== PORA, Protochlorophyllide reductase A, chloroplastic, Oryza sativa ==

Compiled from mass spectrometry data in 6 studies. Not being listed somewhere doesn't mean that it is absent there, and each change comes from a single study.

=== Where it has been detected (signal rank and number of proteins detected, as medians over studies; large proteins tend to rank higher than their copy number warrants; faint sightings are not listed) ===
shoot; #53 of 4300 (1 study)
shoot (Oryza sativa with Rhizoctonia solani); #62 of 4300 (1 study)
seed; #460 of 6000 (1 study)
leaf; #770 of 6800 (4 studies, 140 to 2600)
leaf (Oryza sativa with Magnaporthe oryzae); #500 of 2300 (1 study)
seedling; #1300 of 4200 (1 study)

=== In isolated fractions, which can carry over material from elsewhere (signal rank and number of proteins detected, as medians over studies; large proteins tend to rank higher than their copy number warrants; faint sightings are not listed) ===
shoot, extracellular vesicles; #360 of 3900 (1 study)
shoot, extracellular vesicles (Oryza sativa with Rhizoctonia solani); #370 of 3300 (1 study)

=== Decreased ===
150 mM NaCl (12 h) vs untreated, in leaves of two-week-old hydroponically grown rice plants: 4.2× (n=3)